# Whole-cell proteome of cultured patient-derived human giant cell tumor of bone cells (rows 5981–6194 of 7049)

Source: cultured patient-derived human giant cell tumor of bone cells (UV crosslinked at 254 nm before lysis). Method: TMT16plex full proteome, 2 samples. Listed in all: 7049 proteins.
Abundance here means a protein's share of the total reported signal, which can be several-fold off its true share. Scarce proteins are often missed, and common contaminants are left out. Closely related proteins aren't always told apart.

IMPACT: 12 ppm; SESN2: 12 ppm; ATXN1L: 12 ppm; POU3F4: 12 ppm; MAML1: 12 ppm; MRM2: 12 ppm; WDCP: 12 ppm; ARFRP1: 12 ppm; ADGRA3: 12 ppm; JRK: 12 ppm; TAPT1: 12 ppm; ERF: 12 ppm; FOSL1: 12 ppm; MAU2: 12 ppm; MGLL: 12 ppm; UBQLN2: 12 ppm; WEE1: 11 ppm.
PMM1: 11 ppm; CRBN: 11 ppm; RAP2C: 11 ppm; KLHDC2: 11 ppm; POC5: 11 ppm; HMCN1: 11 ppm; FBXO45: 11 ppm; ZBTB1: 11 ppm; ACP6: 11 ppm; GULP1: 11 ppm; NOTCH1: 11 ppm; CPA4: 11 ppm; PKP2: 11 ppm; ZFHX3: 11 ppm; PUS10: 11 ppm; MRGBP: 11 ppm; TMUB2: 11 ppm.
PPP2R5B: 11 ppm; TTC12: 11 ppm; FEZ2: 11 ppm; SNX7: 11 ppm; MANEA: 11 ppm; PXMP2: 11 ppm; BTBD1: 11 ppm; NDUFB1: 11 ppm; AGPAT2: 11 ppm; FYN: 11 ppm; ZDHHC6: 11 ppm; MRAS: 11 ppm; COMMD8: 11 ppm; KIAA1671: 11 ppm; C18orf21: 11 ppm; FGD1: 11 ppm; KRT7: 11 ppm.
MAML2: 11 ppm; SP2: 11 ppm; CCM2: 11 ppm; TSC22D2: 11 ppm; CEP78: 11 ppm; SLC25A4: 11 ppm; PXMP4: 11 ppm; RERE: 11 ppm; SEL1L3: 11 ppm; ACOT11: 11 ppm; MSL1: 11 ppm; ANKIB1: 11 ppm; NUMB: 11 ppm; H2AC4: 11 ppm; KAZN: 11 ppm; SLC30A6: 11 ppm; CDK19: 11 ppm.
CSNK1G1: 11 ppm; MUS81: 11 ppm; BPGM: 11 ppm; TNIK: 11 ppm; NFATC3: 11 ppm; ECSIT: 11 ppm; TNFAIP8L3: 11 ppm; DCP2: 11 ppm; PGS1: 11 ppm; ARG2: 11 ppm; MBTPS1: 11 ppm; TTC28: 11 ppm; H7C0S8: 11 ppm; CUEDC2: 11 ppm; MED22: 11 ppm; TAPBP: 11 ppm; VANGL1: 11 ppm.
KIAA0513: 11 ppm; CLTB: 11 ppm; TUBA8: 11 ppm; DNASE1L1: 11 ppm; TPRG1L: 11 ppm; IFT56: 11 ppm; RANBP10: 11 ppm; SAPCD2: 11 ppm; FHIP2B: 11 ppm; ZNF644: 11 ppm; ZEB2: 11 ppm; GNG2: 11 ppm; NAGLU: 11 ppm; SKA2: 11 ppm; DHTKD1: 11 ppm; POP7: 11 ppm; BRCA1: 11 ppm.
FBLN2: 11 ppm; TTC39B: 11 ppm; NDEL1: 11 ppm; SYT11: 11 ppm; PLSCR1: 11 ppm; ZBED1: 11 ppm; DNAJC5: 11 ppm; ZNF830: 11 ppm; COX18: 11 ppm; MED13L: 10 ppm; TSPYL5: 10 ppm; FAM83H: 10 ppm; SLC12A6: 10 ppm; ADGRL4: 10 ppm; ACTR6: 10 ppm; TMEM200A: 10 ppm; RAB3D: 10 ppm.
NCOA3: 10 ppm; COX20: 10 ppm; INPP4B: 10 ppm; KIF16B: 10 ppm; FASTKD1: 10 ppm; AMFR: 10 ppm; MYO9A: 10 ppm; SLC38A10: 10 ppm; PARP2: 10 ppm; NDFIP1: 10 ppm; UXT: 10 ppm; MT-ATP8: 10 ppm; CDCA7L: 10 ppm; ARRDC1: 10 ppm; TERF1: 10 ppm; TADA2B: 10 ppm; BTBD2: 10 ppm.
R3HCC1: 10 ppm; DIXDC1: 10 ppm; IFIH1: 10 ppm; COLEC12: 10 ppm; ECE2: 10 ppm; SNX11: 10 ppm; SETMAR: 10 ppm; KCNAB2: 10 ppm; SLC25A51: 10 ppm; PCYOX1L: 10 ppm; DCTPP1: 10 ppm; AAMDC: 10 ppm; EAF1: 10 ppm; TPCN1: 10 ppm; RPGR: 10 ppm; H3BN98: 10 ppm; PLXNB1: 10 ppm.
DHX32: 10 ppm; WDR91: 10 ppm; SATB1: 10 ppm; S100PBP: 10 ppm; CC2D2A: 10 ppm; ATP5PF: 10 ppm; TNFRSF6B: 10 ppm; LZTS1: 10 ppm; SNX33: 10 ppm; ARL5B: 10 ppm; KCNK2: 10 ppm; INO80C: 9.9 ppm; TAF6L: 9.9 ppm; KATNAL1: 9.9 ppm; ZNF593: 9.9 ppm; ATG101: 9.9 ppm; HMGXB4: 9.9 ppm.
GLUL: 9.9 ppm; MACIR: 9.9 ppm; CFAP97: 9.9 ppm; TYK2: 9.9 ppm; DCLK2: 9.9 ppm; HDDC3: 9.9 ppm; GPR108: 9.9 ppm; MAN2C1: 9.9 ppm; DPCD: 9.9 ppm; UBE2E1: 9.9 ppm; PANK3: 9.9 ppm; AAGAB: 9.9 ppm; FAM216A: 9.9 ppm; SRPX: 9.8 ppm; ANTXR1: 9.8 ppm; OPA3: 9.8 ppm; NDUFAF3: 9.8 ppm.
SLC15A4: 9.8 ppm; TYW5: 9.8 ppm; CCDC8: 9.8 ppm; MLX: 9.7 ppm; LMTK2: 9.7 ppm; PHF21A: 9.7 ppm; GMPR: 9.7 ppm; SMAD2: 9.7 ppm; SLC25A44: 9.7 ppm; DENND6A: 9.7 ppm; LMF1: 9.7 ppm; TMEM222: 9.6 ppm; IBSP: 9.6 ppm; TMOD2: 9.6 ppm; FRMD4A: 9.6 ppm; PSEN1: 9.6 ppm; MMADHC: 9.6 ppm.
LCMT2: 9.6 ppm; LARP6: 9.6 ppm; SARAF: 9.6 ppm; ATP6V0C: 9.6 ppm; COL9A3: 9.5 ppm; CCDC127: 9.5 ppm; ZBTB40: 9.5 ppm; TDP2: 9.5 ppm; DCTN5: 9.5 ppm; SEC61G: 9.5 ppm.